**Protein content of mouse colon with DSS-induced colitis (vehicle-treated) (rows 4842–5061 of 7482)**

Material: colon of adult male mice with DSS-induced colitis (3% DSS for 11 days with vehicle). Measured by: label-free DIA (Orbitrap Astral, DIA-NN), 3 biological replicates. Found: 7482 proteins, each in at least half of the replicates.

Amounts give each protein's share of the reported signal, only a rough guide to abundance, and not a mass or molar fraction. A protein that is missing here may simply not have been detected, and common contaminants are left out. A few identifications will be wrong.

| gene | share (ppm) | detected in |
| --- | --- | --- |
| Vma22 | 11 | 3/3 |
| Eml3 | 11 | 3/3 |
| Inpp5j | 11 | 2/3 |
| Cbr4 | 11 | 3/3 |
| Naa40 | 11 | 3/3 |
| Marveld1 | 11 | 3/3 |
| Noxa1 | 11 | 3/3 |
| Cdkn2c | 11 | 3/3 |
| Bad | 11 | 3/3 |
| Ciao2b | 11 | 3/3 |
| Ptpn12 | 11 | 3/3 |
| Fgl2 | 11 | 3/3 |
| Necap1 | 10 | 3/3 |
| Mrps17 | 10 | 3/3 |
| Thoc5 | 10 | 3/3 |
| Sars2 | 10 | 3/3 |
| Sult2b1 | 10 | 3/3 |
| Plod1 | 10 | 3/3 |
| Ccdc9 | 10 | 3/3 |
| Gpr108 | 10 | 3/3 |
| Sema4b | 10 | 3/3 |
| Rap1gap | 10 | 3/3 |
| Gfer | 10 | 3/3 |
| Cdkal1 | 10 | 3/3 |
| Mrpl24 | 10 | 3/3 |
| Itga4 | 10 | 3/3 |
| Sh3gl2 | 10 | 3/3 |
| Mipep | 10 | 3/3 |
| Trappc9 | 10 | 3/3 |
| Mrps18b | 10 | 3/3 |
| Sh3d21 | 10 | 2/3 |
| Gys1 | 10 | 3/3 |
| Cntn1 | 10 | 3/3 |
| Ppm1f | 10 | 3/3 |
| Sspn | 10 | 3/3 |
| Pdgfra | 10 | 3/3 |
| Mcemp1 | 10 | 3/3 |
| Tex10 | 10 | 3/3 |
| Crebbp | 10 | 3/3 |
| Uckl1 | 10 | 3/3 |
| Otulin | 10 | 3/3 |
| Wdr44 | 10 | 3/3 |
| Lsm1 | 10 | 3/3 |
| Arhgef6 | 10 | 3/3 |
| Arl2 | 10 | 3/3 |
| Baz1a | 10 | 3/3 |
| Helb | 10 | 3/3 |
| Dctpp1 | 10 | 3/3 |
| Plcl2 | 10 | 3/3 |
| Serpina6 | 10 | 3/3 |
| Rfc2 | 10 | 3/3 |
| Zfand5 | 10 | 3/3 |
| Iws1 | 10 | 3/3 |
| Ube4a | 10 | 3/3 |
| Irf2bp1 | 10 | 3/3 |
| Hmgn1 | 10 | 3/3 |
| Coq5 | 10 | 3/3 |
| Ctdp1 | 10 | 3/3 |
| Dhrs9 | 10 | 3/3 |
| Aga | 10 | 3/3 |
| H2-T23 | 10 | 3/3 |
| Trmt6 | 10 | 3/3 |
| Vat1l | 10 | 3/3 |
| C6 | 10 | 3/3 |
| Grwd1 | 10 | 3/3 |
| Mad2l1 | 10 | 3/3 |
| Map1a | 10 | 3/3 |
| Reck | 10 | 3/3 |
| Rbm28 | 10 | 3/3 |
| Kcp | 10 | 3/3 |
| Atrx | 10 | 3/3 |
| Wdr48 | 10 | 3/3 |
| Setdb1 | 10 | 3/3 |
| Dgka | 10 | 3/3 |
| Reep6 | 10 | 3/3 |
| Ca12 | 10 | 3/3 |
| Azgp1 | 10 | 3/3 |
| Tmem59 | 10 | 3/3 |
| Tmod2 | 10 | 3/3 |
| Slc12a4 | 10 | 3/3 |
| Oasl1 | 10 | 3/3 |
| Ylpm1 | 10 | 3/3 |
| Vps13a | 10 | 3/3 |
| Snapin | 10 | 3/3 |
| Limd1 | 10 | 3/3 |
| Nbeal2 | 10 | 3/3 |
| Trappc11 | 10 | 3/3 |
| Ctbs | 10 | 3/3 |
| Tor1a | 10 | 3/3 |
| Kcnj8 | 10 | 3/3 |
| Mrps15 | 10 | 3/3 |
| Eef2kmt | 10 | 2/3 |
| Mif4gd | 10 | 3/3 |
| Amfr | 10 | 3/3 |
| Aadac | 10 | 3/3 |
| C8a | 10 | 3/3 |
| Cetn2 | 10 | 3/3 |
| Anapc2 | 10 | 3/3 |
| Pacsin3 | 10 | 3/3 |
| Tbl1x | 10 | 3/3 |
| Lrrc8c | 9.9 | 3/3 |
| Specc1l | 9.9 | 3/3 |
| Arhgap5 | 9.9 | 3/3 |
| Myd88 | 9.9 | 3/3 |
| Dpp7 | 9.9 | 3/3 |
| Nup107 | 9.9 | 3/3 |
| Trmt1l | 9.9 | 3/3 |
| Atf7ip | 9.9 | 3/3 |
| Cnot11 | 9.9 | 3/3 |
| Gemin4 | 9.9 | 3/3 |
| Ccdc88c | 9.9 | 3/3 |
| Daam1 | 9.9 | 3/3 |
| Proc | 9.9 | 3/3 |
| Pex16 | 9.9 | 3/3 |
| Herc1 | 9.9 | 3/3 |
| Gemin5 | 9.9 | 3/3 |
| Rngtt | 9.9 | 3/3 |
| Rrp15 | 9.8 | 3/3 |
| Nop14 | 9.8 | 3/3 |
| Setd7 | 9.8 | 3/3 |
| Tbc1d1 | 9.8 | 3/3 |
| Dhx32 | 9.8 | 3/3 |
| Plpp1 | 9.8 | 3/3 |
| Mospd2 | 9.8 | 3/3 |
| Bcas3 | 9.8 | 3/3 |
| Wdr91 | 9.8 | 3/3 |
| Hexim1 | 9.8 | 3/3 |
| Fads1 | 9.8 | 3/3 |
| Rasgrp2 | 9.8 | 3/3 |
| Pnpla6 | 9.8 | 3/3 |
| Mrrf | 9.8 | 3/3 |
| Cc2d1a | 9.8 | 3/3 |
| Zfr | 9.8 | 3/3 |
| C8g | 9.7 | 3/3 |
| A2m | 9.7 | 3/3 |
| Psmg2 | 9.7 | 3/3 |
| Polr1a | 9.7 | 3/3 |
| Trir | 9.7 | 3/3 |
| Dpp8 | 9.7 | 3/3 |
| Otud7b | 9.7 | 3/3 |
| Trim47 | 9.7 | 3/3 |
| Taf12 | 9.7 | 3/3 |
| Cep170b | 9.7 | 3/3 |
| Mkrn2 | 9.7 | 3/3 |
| Irgq | 9.7 | 3/3 |
| Ston1 | 9.7 | 3/3 |
| Mettl27 | 9.6 | 3/3 |
| Sft2d2 | 9.6 | 3/3 |
| Ncapd2 | 9.6 | 3/3 |
| Pde4d | 9.6 | 3/3 |
| Rabl6 | 9.6 | 3/3 |
| Wdr26 | 9.6 | 3/3 |
| Tmem97 | 9.6 | 3/3 |
| Degs1 | 9.6 | 3/3 |
| Ring1 | 9.6 | 3/3 |
| Mt-Cyb | 9.6 | 3/3 |
| Mcpt4 | 9.6 | 3/3 |
| Tmem223 | 9.6 | 3/3 |
| Emg1 | 9.6 | 3/3 |
| Flad1 | 9.6 | 3/3 |
| Wdr12 | 9.6 | 3/3 |
| Igkv6-20 | 9.6 | 3/3 |
| Erbb3 | 9.6 | 3/3 |
| Csnk1g3 | 9.6 | 3/3 |
| Q8C3W1 | 9.5 | 3/3 |
| Mmab | 9.5 | 3/3 |
| Slc25a17 | 9.5 | 3/3 |
| Tprkb | 9.5 | 3/3 |
| Utp4 | 9.5 | 3/3 |
| Pex11b | 9.5 | 3/3 |
| Eng | 9.5 | 3/3 |
| Ighv6-6 | 9.5 | 3/3 |
| Camkk2 | 9.5 | 3/3 |
| Syngr1 | 9.5 | 3/3 |
| Zmat2 | 9.5 | 3/3 |
| C1ra | 9.5 | 3/3 |
| Stxbp6 | 9.5 | 3/3 |
| Ighv14-1 | 9.5 | 3/3 |
| Tle1 | 9.5 | 3/3 |
| Cul4a | 9.5 | 3/3 |
| Matn2 | 9.5 | 3/3 |
| Macrod1 | 9.4 | 3/3 |
| Mup20 | 9.4 | 2/3 |
| Mrpl32 | 9.4 | 3/3 |
| Nubp2 | 9.4 | 3/3 |
| Pip5k1c | 9.4 | 3/3 |
| Supv3l1 | 9.4 | 3/3 |
| Fibp | 9.4 | 3/3 |
| Dhrsx | 9.4 | 3/3 |
| Cobll1 | 9.4 | 3/3 |
| Prim1 | 9.4 | 3/3 |
| Rab33b | 9.4 | 3/3 |
| Pcmtd1 | 9.4 | 3/3 |
| Ppfia1 | 9.4 | 3/3 |
| Rnf14 | 9.4 | 3/3 |
| Pcm1 | 9.4 | 3/3 |
| Ephx2 | 9.4 | 3/3 |
| Mbl1 | 9.3 | 3/3 |
| Exoc6 | 9.3 | 3/3 |
| Abhd4 | 9.3 | 3/3 |
| Rab17 | 9.3 | 2/3 |
| Bmp2k | 9.3 | 3/3 |
| Pofut2 | 9.3 | 3/3 |
| Cnot7 | 9.3 | 3/3 |
| Slc38a10 | 9.3 | 3/3 |
| Pde4dip | 9.3 | 3/3 |
| Panx1 | 9.3 | 3/3 |
| Tbc1d10a | 9.3 | 3/3 |
| Riok3 | 9.3 | 3/3 |
| F3 | 9.3 | 3/3 |
| Nvl | 9.3 | 3/3 |
| Prim2 | 9.3 | 3/3 |
| Tprg1l | 9.3 | 3/3 |
| Ca9 | 9.3 | 3/3 |
| Uba52 | 9.2 | 3/3 |
| Kctd10 | 9.2 | 3/3 |
| Mocs1 | 9.2 | 3/3 |
| Tacc1 | 9.2 | 3/3 |
| Fntb | 9.2 | 3/3 |
| Alg1 | 9.2 | 2/3 |